# mrpl35 Large ribosomal subunit protein mL38, Neurospora crassa

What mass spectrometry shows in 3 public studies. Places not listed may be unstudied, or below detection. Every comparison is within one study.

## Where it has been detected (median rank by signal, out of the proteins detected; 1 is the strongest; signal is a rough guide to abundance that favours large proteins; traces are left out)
cultured cells: #620 of 3200 (2 studies, 500 to 740)
mycelium: #770 of 3600 (1 study)
conidia: #980 of 3600 (1 study)